Title: Rv1463 Probable conserved ATP-binding protein ABC transporter in Mycobacterium tuberculosis

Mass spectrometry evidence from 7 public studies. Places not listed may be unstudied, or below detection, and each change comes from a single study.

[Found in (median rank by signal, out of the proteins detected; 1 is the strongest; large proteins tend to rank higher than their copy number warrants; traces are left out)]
cultured cells; #380 of 2000 (7 studies, 85 to 820)

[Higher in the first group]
DETA/NO (6 h) vs untreated, in Mycobacterium tuberculosis H37Rv cultured in Middlebrook 7H9 broth: 2.6x (n=3)
DETA/NO (20 h) vs untreated, in Mycobacterium tuberculosis H37Rv cultured in Middlebrook 7H9 broth: 4.9x (n=3)
streptomycin and telaprevir vs streptomycin alone, in cell pellets of Mycobacterium tuberculosis cultures: 1.7x (n=3)